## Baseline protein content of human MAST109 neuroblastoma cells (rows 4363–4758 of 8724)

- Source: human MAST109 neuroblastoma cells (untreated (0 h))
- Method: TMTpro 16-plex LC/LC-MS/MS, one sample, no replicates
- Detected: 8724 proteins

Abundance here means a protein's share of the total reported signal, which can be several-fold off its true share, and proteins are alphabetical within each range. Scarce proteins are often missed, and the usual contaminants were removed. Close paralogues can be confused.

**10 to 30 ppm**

| gene | protein id | protein name |
| --- | --- | --- |
| A0A3B3IU31 | A0A3B3IU31 | Deoxyhypusine synthase |
| AAMDC | Q9H7C9 | Mth938 domain-containing protein |
| AAMP | Q13685 | Angio-associated migratory cell protein |
| ABAT | P80404 | 4-aminobutyrate aminotransferase, mitochondrial |
| ABCB6 | Q9NP58 | ATP-binding cassette sub-family B member 6 |
| ACAA1 | P09110 | 3-ketoacyl-CoA thiolase, peroxisomal |
| ACOT13 | Q9NPJ3 | Acyl-coenzyme A thioesterase 13 |
| ACTR5 | Q9H9F9 | Actin-related protein 5 |
| ACTR8 | Q9H981 | Actin-related protein 8 |
| ADAM22 | Q9P0K1 | Disintegrin and metalloproteinase domain-containing protein 22 |
| ADD3 | Q9UEY8 | Gamma-adducin |
| AFG2B | Q9BVQ7 | ATPase family gene 2 protein homolog B |
| AGFG1 | P52594 | Arf-GAP domain and FG repeat-containing protein 1 |
| AKR1C2 | P52895 | Aldo-keto reductase family 1 member C2 |
| ALDH1L2 | Q3SY69 | Mitochondrial 10-formyltetrahydrofolate dehydrogenase |
| ALG13 | Q9NP73 | UDP-N-acetylglucosamine transferase subunit ALG13 |
| ALKBH2 | Q6NS38 | DNA oxidative demethylase ALKBH2 |
| AMMECR1 | Q9Y4X0 | Nuclear protein AMMECR1 |
| AMPH | P49418 | Amphiphysin |
| ANK3 | Q12955 | Ankyrin-3 |
| ANKRD11 | Q6UB99 | Ankyrin repeat domain-containing protein 11 |
| ANKRD26 | Q9UPS8 | Ankyrin repeat domain-containing protein 26 |
| ANKZF1 | Q9H8Y5 | tRNA endonuclease ANKZF1 |
| ANO6 | Q4KMQ2 | Anoctamin-6 |
| APC2 | O95996 | Adenomatous polyposis coli protein 2 |
| APIP | Q96GX9 | Methylthioribulose-1-phosphate dehydratase |
| APLP2 | Q06481 | Amyloid beta precursor like protein 2 |
| APPBP2 | Q92624 | Amyloid protein-binding protein 2 |
| ARHGAP23 | Q9P227 | Rho GTPase-activating protein 23 |
| ARHGEF11 | O15085 | Rho guanine nucleotide exchange factor 11 |
| ARID4A | P29374 | AT-rich interactive domain-containing protein 4A |
| ARK2N | Q96B23 | Protein ARK2N |
| ARMC8 | Q8IUR7 | Armadillo repeat-containing protein 8 |
| ASDURF | L0R819 | ASNSD1 upstream open reading frame protein |
| ASF1A | Q9Y294 | Histone chaperone ASF1A |
| ATAD1 | Q8NBU5 | Outer mitochondrial transmembrane helix translocase |
| ATF2 | P15336 | Cyclic AMP-dependent transcription factor ATF-2 |
| ATP9A | O75110 | Probable phospholipid-transporting ATPase IIA |
| AURKA | O14965 | Aurora kinase A |
| B3GLCT | Q6Y288 | Beta-1,3-glucosyltransferase |
| B4DQA3 | B4DQA3 | cDNA FLJ58603, highly similar to Actin-binding LIM protein 1 |
| B4DVE2 | B4DVE2 | cDNA FLJ57498, highly similar to Homo sapiens mitochondrial ribosomal protein L2 (MRPL2), mRNA |
| B4DYP3 | B4DYP3 | E3 ubiquitin-protein ligase CBL |
| BAG2 | O95816 | BAG family molecular chaperone regulator 2 |
| BLOC1S1 | P78537 | Biogenesis of lysosome-related organelles complex 1 subunit 1 |
| BOLA3 | Q53S33 | BolA-like protein 3 |
| BPHL | Q86WA6 | Serine hydrolase BPHL |
| BRD8 | Q9H0E9 | Bromodomain-containing protein 8 |
| BRIX1 | Q8TDN6 | Ribosome biogenesis protein BRX1 homolog |
| BSN | Q9UPA5 | Protein bassoon |
| C12orf10 | Q96CT6 | C12orf10 protein |
| C2orf49 | Q9BVC5 | Ashwin |
| CACNB1 | Q02641 | Voltage-dependent L-type calcium channel subunit beta-1 |
| CACNB2 | Q08289 | Voltage-dependent L-type calcium channel subunit beta-2 |
| CAPZA1 | P52907 | F-actin-capping protein subunit alpha-1 |
| CARS2 | Q9HA77 | Probable cysteine--tRNA ligase, mitochondrial |
| CCDC12 | Q8WUD4 | Coiled-coil domain-containing protein 12 |
| CCDC59 | Q9P031 | Thyroid transcription factor 1-associated protein 26 |
| CCDC88A | Q3V6T2 | Girdin |
| CDC16 | Q13042 | Cell division cycle protein 16 homolog |
| CDC25C | P30307 | M-phase inducer phosphatase 3 |
| CDR2 | Q01850 | Cerebellar degeneration-related protein 2 |
| CELF4 | Q9BZC1 | CUGBP Elav-like family member 4 |
| CELSR3 | Q9NYQ7 | Cadherin EGF LAG seven-pass G-type receptor 3 |
| CENPE | Q02224 | Centromere-associated protein E |
| CENPH | Q9H3R5 | Centromere protein H |
| CEP128 | Q6ZU80 | Centrosomal protein of 128 kDa |
| CEP250 | Q9BV73 | Centrosome-associated protein CEP250 |
| CEP55 | Q53EZ4 | Centrosomal protein of 55 kDa |
| CERT1 | Q9Y5P4 | Ceramide transfer protein |
| CHD1L | Q86WJ1 | Chromodomain-helicase-DNA-binding protein 1-like |
| CHPF2 | Q9P2E5 | Chondroitin sulfate glucuronyltransferase |
| CIAO3 | Q9H6Q4 | Cytosolic iron-sulfur assembly component 3 |
| CIC | I3L2J0 | Protein capicua homolog |
| CISD1 | Q9NZ45 | CDGSH iron-sulfur domain-containing protein 1 |
| CLCN3 | P51790 | H(+)/Cl(-) exchange transporter 3 |
| CLPTM1L | Q96KA5 | Lipid scramblase CLPTM1L |
| CNOT4 | O95628 | CCR4-NOT transcription complex subunit 4 |
| CNOT8 | Q9UFF9 | CCR4-NOT transcription complex subunit 8 |
| CNTFR | P26992 | Ciliary neurotrophic factor receptor subunit alpha |
| COA3 | Q9Y2R0 | Cytochrome c oxidase assembly factor 3 homolog, mitochondrial |
| COASY | Q13057 | Bifunctional coenzyme A synthase |
| CPOX | P36551 | Oxygen-dependent coproporphyrinogen-III oxidase, mitochondrial |
| CTH | P32929 | Cystathionine gamma-lyase |
| CTIF | O43310 | CBP80/20-dependent translation initiation factor |
| CTSB | P07858 | Cathepsin B |
| CYGB | Q8WWM9 | Cytoglobin |
| CYTH3 | O43739 | Cytohesin-3 |
| DBF4 | Q9UBU7 | Protein DBF4 homolog A |
| DCAF8 | Q5TAQ9 | DDB1- and CUL4-associated factor 8 |
| DECR2 | Q9NUI1 | Peroxisomal 2,4-dienoyl-CoA reductase [(3E)-enoyl-CoA-producing] |
| DENND1A | Q8TEH3 | DENN domain-containing protein 1A |
| DENND5B | Q6ZUT9 | DENN domain-containing protein 5B |
| DFFA | O00273 | DNA fragmentation factor subunit alpha |
| DGCR8 | Q8WYQ5 | Microprocessor complex subunit DGCR8 |
| DGKH | Q86XP1 | Diacylglycerol kinase eta |
| DHRSX | Q8N5I4 | Polyprenol dehydrogenase |
| DHX37 | Q8IY37 | Probable ATP-dependent RNA helicase DHX37 |
| DKFZp779A0729 | Q68CY2 | E3 ubiquitin-protein ligase CBL |
| DLG3 | Q92796 | Disks large homolog 3 |
| DNAJB2 | P25686 | DnaJ homolog subfamily B member 2 |
| DOCK4 | Q8N1I0 | Dedicator of cytokinesis protein 4 |
| DPP9 | Q86TI2 | Dipeptidyl peptidase 9 |
| DSN1_35402102_374aa | DSN1_35402102_374aa |  |
| DXO | O77932 | Decapping and exoribonuclease protein |
| EBF1 | Q9UH73 | Transcription factor COE1 |
| ECE1 | P42892 | Endothelin-converting enzyme 1 |
| ECHDC1 | Q9NTX5 | Ethylmalonyl-CoA decarboxylase |
| EHD3 | Q9NZN3 | EH domain-containing protein 3 |
| EI24 | O14681 | Etoposide-induced protein 2.4 homolog |
| EIF2AK3 | Q9NZJ5 | Eukaryotic translation initiation factor 2-alpha kinase 3 |
| EIF4E2_233421126_229aa | EIF4E2_233421126_229aa |  |
| ELMO1 | Q92556 | Engulfment and cell motility protein 1 |
| ELP2 | Q6IA86 | Elongator complex protein 2 |
| EML6 | Q6ZMW3 | Echinoderm microtubule-associated protein-like 6 |
| ENPP4 | Q9Y6X5 | Bis(5'-adenosyl)-triphosphatase ENPP4 |
| EPPK1 | P58107 | Epiplakin |
| ERBB4 | Q15303 | Receptor tyrosine-protein kinase erbB-4 |
| ERF | P50548 | ETS domain-containing transcription factor ERF |
| ERLEC1 | Q96DZ1 | Endoplasmic reticulum lectin 1 |
| EVX1 | F8W9J5 | Homeobox even-skipped homolog protein 1 |
| EXOSC5 | Q9NQT4 | Exosome complex component RRP46 |
| EXT2 | Q93063 | Exostosin-2 |
| EZH2 | Q15910 | Histone-lysine N-methyltransferase EZH2 |
| FAF1 | Q9UNN5 | FAS-associated factor 1 |
| FAM169A | Q9Y6X4 | Soluble lamin-associated protein of 75 kDa |
| FAM193A | A0A1B0GVL4 | Protein FAM193A |
| FAM50A | Q14320 | Protein FAM50A |
| FAR1 | Q8WVX9 | Fatty acyl-CoA reductase 1 |
| FBH1 | Q8NFZ0 | F-box DNA helicase 1 |
| FBXO7 | Q9Y3I1 | F-box only protein 7 |
| FBXW9 | Q5XUX1 | F-box/WD repeat-containing protein 9 |
| FERRY3 | Q9NQ89 | Ferry endosomal RAB5 effector complex subunit 3 |
| FKBP11 | Q9NYL4 | Peptidyl-prolyl cis-trans isomerase FKBP11 |
| FKRP | Q9H9S5 | Ribitol 5-phosphate transferase FKRP |
| FNBP1L | Q5T0N5 | Formin-binding protein 1-like |
| FRMPD3 | Q5JV73 | FERM and PDZ domain-containing protein 3 |
| FYCO1 | Q9BQS8 | FYVE and coiled-coil domain-containing protein 1 |
| FYTTD1 | Q96QD9 | UAP56-interacting factor |
| GAN | Q9H2C0 | Gigaxonin |
| GCC1 | Q96CN9 | GRIP and coiled-coil domain-containing protein 1 |
| GCOM1 | H8Y6P7 | GRINL1A combined protein 15 |
| GFOD2 | Q3B7J2 | Glucose-fructose oxidoreductase domain-containing protein 2 |
| GINS2 | Q9Y248 | DNA replication complex GINS protein PSF2 |
| GOSR1 | O95249 | Golgi SNAP receptor complex member 1 |
| GPALPP1 | Q8IXQ4 | GPALPP motifs-containing protein 1 |
| GPC1 | P35052 | Glypican-1 |
| GPC1_241375212_599aa | GPC1_241375212_599aa |  |
| GPD2 | P43304 | Glycerol-3-phosphate dehydrogenase, mitochondrial |
| GTPBP2 | Q9BX10 | GTP-binding protein 2 |
| GTSE1 | Q9NYZ3 | G2 and S phase-expressed protein 1 |
| GYS1 | P13807 | Glycogen [starch] synthase, muscle |
| H0Y858 | H0Y858 | Toll-like receptor 9 |
| HABP4 | Q5JVS0 | Intracellular hyaluronan-binding protein 4 |
| HAT1 | O14929 | Histone acetyltransferase type B catalytic subunit |
| HAUS1 | Q96CS2 | HAUS augmin-like complex subunit 1 |
| HDAC3 | O15379 | Histone deacetylase 3 |
| HDGFL3 | Q9Y3E1 | Hepatoma-derived growth factor-related protein 3 |
| HIC2 | Q96JB3 | Hypermethylated in cancer 2 protein |
| HKDC1 | Q2TB90 | Hexokinase HKDC1 |
| HOXD9 | P28356 | Homeobox protein Hox-D9 |
| HPS3 | Q969F9 | BLOC-2 complex member HPS3 |
| HSF2 | Q03933 | Heat shock factor protein 2 |
| IBA57 | Q5T440 | Iron-sulfur cluster assembly factor IBA57, mitochondrial |
| IDH3B | O43837 | Isocitrate dehydrogenase [NAD] subunit beta, mitochondrial |
| IFT25 | Q9Y547 | Intraflagellar transport protein 25 homolog |
| IFT70A | Q86WT1 | Intraflagellar transport protein 70A |
| IL17RA | Q96F46 | Interleukin-17 receptor A |
| INTS10 | Q9NVR2 | Integrator complex subunit 10 |
| INTS6 | Q9UL03 | Integrator complex subunit 6 |
| IRS2 | Q9Y4H2 | Insulin receptor substrate 2 |
| ISCU | Q9H1K1 | Iron-sulfur cluster assembly enzyme ISCU |
| ITCH | Q96J02 | E3 ubiquitin-protein ligase Itchy homolog |
| ITPK1 | Q13572 | Inositol-tetrakisphosphate 1-kinase |
| JMJD1C | Q15652 | Probable JmjC domain-containing histone demethylation protein 2C |
| JMY | Q8N9B5 | Junction-mediating and -regulatory protein |
| KALRN | O60229 | Kalirin |
| KAT2A | Q92830 | Histone acetyltransferase KAT2A |
| KATNAL1 | Q9BW62 | Katanin p60 ATPase-containing subunit A-like 1 |
| KCNQ5 | Q9NR82 | Potassium voltage-gated channel subfamily KQT member 5 |
| KDM2B | Q8NHM5 | Lysine-specific demethylase 2B |
| KDM8 | Q8N371 | Bifunctional peptidase and arginyl-hydroxylase JMJD5 |
| KEAP1 | Q14145 | Kelch-like ECH-associated protein 1 |
| KHK | P50053 | Ketohexokinase |
| KIAA2013 | Q8IYS2 | Uncharacterized protein KIAA2013 |
| KIF27 | Q86VH2 | Kinesin-like protein KIF27 |
| KIF3A | Q9Y496 | Kinesin-like protein KIF3A |
| KLHL7 | Q8IXQ5 | Kelch-like protein 7 |
| L2HGDH | Q9H9P8 | L-2-hydroxyglutarate dehydrogenase, mitochondrial |
| LACTB2 | Q53H82 | Endoribonuclease LACTB2 |
| LANCL2 | Q9NS86 | LanC-like protein 2 |
| LOC729862 | Q0VAF9 | LOC729862 protein |
| LRPAP1 | P30533 | Alpha-2-macroglobulin receptor-associated protein |
| LRRC45 | Q96CN5 | Leucine-rich repeat-containing protein 45 |
| LUZP1 | Q86V48 | Leucine zipper protein 1 |
| LZIC | Q8WZA0 | Protein LZIC |
| MAK16 | Q9BXY0 | Protein MAK16 homolog |
| MAN1A1 | P33908 | Mannosyl-oligosaccharide 1,2-alpha-mannosidase IA |
| MAN1A2 | O60476 | Mannosyl-oligosaccharide 1,2-alpha-mannosidase IB |
| MAST1 | Q9Y2H9 | Microtubule-associated serine/threonine-protein kinase 1 |
| MAST2 | Q6P0Q8 | Microtubule-associated serine/threonine-protein kinase 2 |
| MAST3 | O60307 | Microtubule-associated serine/threonine-protein kinase 3 |
| MAST4 | O15021 | Microtubule-associated serine/threonine-protein kinase 4 |
| MBNL1 | Q9NR56 | Muscleblind-like protein 1 |
| MCRS1 | Q96EZ8 | Microspherule protein 1 |
| MED25_50321577_754aa | MED25_50321577_754aa |  |
| MINPP1 | Q9UNW1 | Multiple inositol polyphosphate phosphatase 1 |
| MIS18BP1 | Q6P0N0 | Mis18-binding protein 1 |
| MMTAG2 | Q9BU76 | Multiple myeloma tumor-associated protein 2 |
| MRPL50 | Q8N5N7 | Large ribosomal subunit protein mL50 |
| MSL1 | Q68DK7 | Male-specific lethal 1 homolog |
| MTERF3 | Q96E29 | Transcription termination factor 3, mitochondrial |
| MTMR4 | Q9NYA4 | Phosphatidylinositol-3,5-bisphosphate 3-phosphatase MTMR4 |
| MTO1 | Q9Y2Z2 | 5-taurinomethyluridine-[tRNA] synthase subunit MTO1, mitochondrial |
| MVK | Q03426 | Mevalonate kinase |
| MYG1 | Q9HB07 | MYG1 exonuclease |
| MYH6 | P13533 | Myosin-6 |
| MYO15A | Q9UKN7 | Unconventional myosin-XV |
| MYO1D | O94832 | Unconventional myosin-Id |
| MYO5B | Q9ULV0 | Unconventional myosin-Vb |
| MYO6 | Q9UM54 | Unconventional myosin-VI |
| NAA30 | Q147X3 | N-alpha-acetyltransferase 30 |
| NAGLU | P54802 | Alpha-N-acetylglucosaminidase |
| NDUFA13 | Q9P0J0 | NADH dehydrogenase [ubiquinone] 1 alpha subcomplex subunit 13 |
| NDUFA3 | O95167 | NADH dehydrogenase [ubiquinone] 1 alpha subcomplex subunit 3 |
| NEURL4 | Q96JN8 | Neuralized-like protein 4 |
| NFASC | O94856 | Neurofascin |
| NHSL2 | Q5HYW2 | NHS-like protein 2 |
| NKIRAS1 | Q9NYS0 | NF-kappa-B inhibitor-interacting Ras-like protein 1 |
| NKIRAS2 | Q9NYR9 | NF-kappa-B inhibitor-interacting Ras-like protein 2 |
| NME7 | Q9Y5B8 | Nucleoside diphosphate kinase homolog 7 |
| NOB1 | Q9ULX3 | RNA-binding protein NOB1 |
| NOS1AP | O75052 | Carboxyl-terminal PDZ ligand of neuronal nitric oxide synthase protein |
| NRAS | P01111 | GTPase NRas |
| NRF1 | Q16656 | Nuclear respiratory factor 1 |
| NRP2 | O60462 | Neuropilin-2 |
| NT5C3A | Q9H0P0 | Cytosolic 5'-nucleotidase 3A |
| NUDT3 | O95989 | Diphosphoinositol polyphosphate phosphohydrolase 1 |
| NUFIP1 | Q9UHK0 | FMR1-interacting protein NUFIP1 |
| OARD1 | Q9Y530 | ADP-ribose glycohydrolase OARD1 |
| OBSL1 | O75147 | Obscurin-like protein 1 |
| ORC6 | Q9Y5N6 | Origin recognition complex subunit 6 |
| OSBPL3 | Q9H4L5 | Oxysterol-binding protein-related protein 3 |
| OSBPL6 | Q9BZF3 | Oxysterol-binding protein-related protein 6 |
| P3H3 | Q8IVL6 | Prolyl 3-hydroxylase 3 |
| PCLAF | Q15004 | PCNA-associated factor |
| PCNT | O95613 | Pericentrin |
| PGM2L1 | Q6PCE3 | Glucose 1,6-bisphosphate synthase |
| PHACTR4 | Q8IZ21 | Phosphatase and actin regulator 4 |
| PHC1 | P78364 | Polyhomeotic-like protein 1 |
| PHF5A | Q7RTV0 | PHD finger-like domain-containing protein 5A |
| PHLDA1 | Q8WV24 | Pleckstrin homology-like domain family A member 1 |
| PIK3R1 | P27986 | Phosphatidylinositol 3-kinase regulatory subunit alpha |
| PIK3R4 | Q99570 | Phosphoinositide 3-kinase regulatory subunit 4 |
| PIP5K1C | O60331 | Phosphatidylinositol 4-phosphate 5-kinase type-1 gamma |
| PKMYT1 | Q99640 | Membrane-associated tyrosine- and threonine-specific cdc2-inhibitory kinase |
| PKN2 | Q16513 | Serine/threonine-protein kinase N2 |
| PLCB3 | Q01970 | 1-phosphatidylinositol 4,5-bisphosphate phosphodiesterase beta-3 |
| PLEKHG3 | A1L390 | Pleckstrin homology domain-containing family G member 3 |
| PLOD1 | Q02809 | Procollagen-lysine,2-oxoglutarate 5-dioxygenase 1 |
| PLPPR3 | Q6T4P5 | Phospholipid phosphatase-related protein type 3 |
| PLXNA2 | O75051 | Plexin-A2 |
| PNMA8A | Q86V59 | Paraneoplastic antigen-like protein 8A |
| POGK | Q9P215 | Pogo transposable element with KRAB domain |
| POGLUT2 | Q6UW63 | Protein O-glucosyltransferase 2 |
| POLGARF | A0A3B3IS91 | POLG alternative reading frame |
| POLR2M | P0CAP2 | DNA-directed RNA polymerase II subunit GRINL1A |
| POLR3F | Q9H1D9 | DNA-directed RNA polymerase III subunit RPC6 |
| PPIL3 | Q9H2H8 | Peptidyl-prolyl cis-trans isomerase-like 3 |
| PRAME | P78395 | Melanoma antigen preferentially expressed in tumors |
| PRCP | P42785 | Lysosomal Pro-X carboxypeptidase |
| PRKACB | P22694 | cAMP-dependent protein kinase catalytic subunit beta |
| PRPF38A | Q8NAV1 | Pre-mRNA-splicing factor 38A |
| PRR14L | Q5THK1 | Protein PRR14L |
| PSMC3IP | Q9P2W1 | Homologous-pairing protein 2 homolog |
| PSTPIP2 | Q9H939 | Proline-serine-threonine phosphatase-interacting protein 2 |
| PTRH2 | Q9Y3E5 | Peptidyl-tRNA hydrolase 2, mitochondrial |
| Q59FC9 | Q59FC9 | Enigma homolog |
| Q6ZND3 | Q6ZND3 | cDNA FLJ16197 fis, clone CTONG1000113, highly similar to ZINC FINGER PROTEIN 184 |
| RANBP6 | O60518 | Ran-binding protein 6 |
| RC3H1 | Q5TC82 | Roquin-1 |
| RCC1L | Q96I51 | RCC1-like G exchanging factor-like protein |
| REM2 | Q8IYK8 | GTP-binding protein REM 2 |
| RICTOR | Q6R327 | Rapamycin-insensitive companion of mTOR |
| RIMS1 | Q86UR5 | Regulating synaptic membrane exocytosis protein 1 |
| RIOK1 | Q9BRS2 | Serine/threonine-protein kinase RIO1 |
| RIPOR1 | Q6ZS17 | Rho family-interacting cell polarization regulator 1 |
| RLIM | Q9NVW2 | E3 ubiquitin-protein ligase RLIM |
| RMI1 | Q9H9A7 | RecQ-mediated genome instability protein 1 |
| RNF10 | Q8N5U6 | E3 ubiquitin-protein ligase RNF10 |
| RTCA | O00442 | RNA 3'-terminal phosphate cyclase |
| S100A6 | P06703 | Protein S100-A6 |
| SBF2 | Q86WG5 | Myotubularin-related protein 13 |
| SCAPER | Q9BY12 | S phase cyclin A-associated protein in the endoplasmic reticulum |
| SCGN | O76038 | Secretagogin |
| SCLY | Q96I15 | Selenocysteine lyase |
| SDE2 | Q6IQ49 | Splicing regulator SDE2 |
| SEC23B | Q15437 | Protein transport protein Sec23B |
| SENP5 | Q96HI0 | Sentrin-specific protease 5 |
| SERF2 | P84101 | Small EDRK-rich factor 2 |
| SETD1B | Q9UPS6 | Histone-lysine N-methyltransferase SETD1B |
| SETX | Q7Z333 | Probable helicase senataxin |
| SH3BGRL3 | Q9H299 | SH3 domain-binding glutamic acid-rich-like protein 3 |
| SHMT1 | P34896 | Serine hydroxymethyltransferase, cytosolic |
| SIX6 | O95475 | Homeobox protein SIX6 |
| SKA2 | Q8WVK7 | Spindle and kinetochore-associated protein 2 |
| SLC12A6 | Q9UHW9 | Solute carrier family 12 member 6 |
| SLC27A1 | Q6PCB7 | Long-chain fatty acid transport protein 1 |
| SLC4A8 | Q2Y0W8 | Electroneutral sodium bicarbonate exchanger 1 |
| SLC7A6 | Q92536 | Y+L amino acid transporter 2 |
| SMAP2 | Q8WU79 | Stromal membrane-associated protein 2 |
| SNX11 | Q9Y5W9 | Sorting nexin-11 |
| SNX15 | Q9NRS6 | Sorting nexin-15 |
| SNX18 | Q96RF0 | Sorting nexin-18 |
| SNX9 | Q9Y5X1 | Sorting nexin-9 |
| SORBS1 | Q9BX66 | Sorbin and SH3 domain-containing protein 1 |
| SPIRE1 | Q08AE8 | Protein spire homolog 1 |
| SPPL2B | Q8TCT7 | Signal peptide peptidase-like 2B |
| SPRYD4 | Q8WW59 | SPRY domain-containing protein 4 |
| SQLE | Q14534 | Squalene monooxygenase |
| SREK1IP1 | Q8N9Q2 | Protein SREK1IP1 |
| SRGAP3 | O43295 | SLIT-ROBO Rho GTPase-activating protein 3 |
| SRSF12 | Q8WXF0 | Serine/arginine-rich splicing factor 12 |
| SSH2 | Q76I76 | Protein phosphatase Slingshot homolog 2 |
| STK10 | O94804 | Serine/threonine-protein kinase 10 |
| STK38L | Q9Y2H1 | Serine/threonine-protein kinase 38-like |
| STON2 | Q8WXE9 | Stonin-2 |
| STX1A | Q16623 | Syntaxin-1A |
| STXBP3 | O00186 | Syntaxin-binding protein 3 |
| SUCLG2 | Q96I99 | Succinate--CoA ligase [GDP-forming] subunit beta, mitochondrial |
| SUOX | P51687 | Sulfite oxidase, mitochondrial |
| SURF2 | Q15527 | Surfeit locus protein 2 |
| SYNPO | Q8N3V7 | Synaptopodin |
| TAF3 | Q5VWG9 | Transcription initiation factor TFIID subunit 3 |
| TARS3 | A2RTX5 | Threonine--tRNA ligase 2, cytoplasmic |
| TASOR2 | Q5VWN6 | Protein TASOR 2 |
| TBC1D1 | Q86TI0 | TBC1 domain family member 1 |
| TBC1D15 | Q8TC07 | TBC1 domain family member 15 |
| TBCEL | Q5QJ74 | Tubulin-specific chaperone cofactor E-like protein |
| TEAD1 | P28347 | Transcriptional enhancer factor TEF-1 |
| TEAD3 | Q99594 | Transcriptional enhancer factor TEF-5 |
| THADA | Q6YHU6 | tRNA (32-2'-O)-methyltransferase regulator THADA |
| THSD7A | Q9UPZ6 | Thrombospondin type-1 domain-containing protein 7A |
| TMA16 | Q96EY4 | Translation machinery-associated protein 16 |
| TMEM132E | Q6IEE7 | Transmembrane protein 132E |
| TOM1 | O60784 | Target of Myb1 membrane trafficking protein |
| TPD52 | P55327 | Tumor protein D52 |
| TRAF2 | Q12933 | TNF receptor-associated factor 2 |
| TRAPPC11 | Q7Z392 | Trafficking protein particle complex subunit 11 |
| TRAPPC6B | Q86SZ2 | Trafficking protein particle complex subunit 6B |
| TRIM32 | Q13049 | E3 ubiquitin-protein ligase TRIM32 |
| TRIP4 | Q15650 | Activating signal cointegrator 1 |
| TRMT2A | Q8IZ69 | tRNA (uracil-5-)-methyltransferase homolog A |
| TSC1 | Q92574 | Hamartin |
| TSC22D2 | O75157 | TSC22 domain family protein 2 |
| TSC22D4 | Q9Y3Q8 | TSC22 domain family protein 4 |
| TSPYL5 | Q86VY4 | Testis-specific Y-encoded-like protein 5 |
| TTC14 | Q96N46 | Tetratricopeptide repeat protein 14 |
| TTK | P33981 | Dual specificity protein kinase TTK |
| TXNDC17 | Q9BRA2 | Thioredoxin domain-containing protein 17 |
| UBAP2 | Q5T6F2 | Ubiquitin-associated protein 2 |
| uc011aqy.2 | uc011aqy.2 | Homo sapiens G-2 and S-phase expressed 1 (GTSE1), mRNA. |
| UFSP2 | Q9NUQ7 | Ufm1-specific protease 2 |
| UNC13B | A0A1B0GUS7 | Protein unc-13 homolog B |
| UQCC6 | Q69YU5 | Ubiquinol-cytochrome c reductase complex assembly factor 6 |
| URB1 | O60287 | Nucleolar pre-ribosomal-associated protein 1 |
| URB2 | Q14146 | Unhealthy ribosome biogenesis protein 2 homolog |
| USE1 | Q9NZ43 | Vesicle transport protein USE1 |
| USP19 | O94966 | Ubiquitin carboxyl-terminal hydrolase 19 |
| USP24 | Q9UPU5 | Ubiquitin carboxyl-terminal hydrolase 24 |
| UTP23 | Q9BRU9 | rRNA-processing protein UTP23 homolog |
| UTP25 | Q68CQ4 | U3 small nucleolar RNA-associated protein 25 homolog |
| UVRAG | Q9P2Y5 | UV radiation resistance-associated gene protein |
| VCPIP1 | Q96JH7 | Deubiquitinating protein VCPIP1 |
| VPS13A | Q96RL7 | Intermembrane lipid transfer protein VPS13A |
| VPS33B | Q9H267 | Vacuolar protein sorting-associated protein 33B |
| VPS53 | Q5VIR6 | Vacuolar protein sorting-associated protein 53 homolog |
| WBP4 | O75554 | WW domain-binding protein 4 |
| WDTC1 | Q8N5D0 | WD and tetratricopeptide repeats protein 1 |
| WIPF2 | Q8TF74 | WAS/WASL-interacting protein family member 2 |
| YEATS4 | O95619 | YEATS domain-containing protein 4 |
| YIPF5 | Q969M3 | Protein YIPF5 |
| ZC3H8 | Q8N5P1 | Zinc finger CCCH domain-containing protein 8 |
| ZC3HC1 | Q86WB0 | Zinc finger C3HC-type protein 1 |
| ZFC3H1 | O60293 | Zinc finger C3H1 domain-containing protein |
| ZFHX2 | Q9C0A1 | Zinc finger homeobox protein 2 |
| ZFP91 | Q96JP5 | E3 ubiquitin-protein ligase ZFP91 |
| ZFYVE19 | Q96K21 | Abscission/NoCut checkpoint regulator |
| ZKSCAN1 | P17029 | Zinc finger protein with KRAB and SCAN domains 1 |
| ZNF132 | P52740 | Zinc finger protein 132 |
| ZNF451 | Q9Y4E5 | E3 SUMO-protein ligase ZNF451 |
| ZNF644 | Q9H582 | Zinc finger protein 644 |
| ZNF770 | Q6IQ21 | Zinc finger protein 770 |
| ZNF787 | Q6DD87 | Zinc finger protein 787 |
| ZNHIT6 | Q9NWK9 | Box C/D snoRNA protein 1 |
| ZNRF2 | Q8NHG8 | E3 ubiquitin-protein ligase ZNRF2 |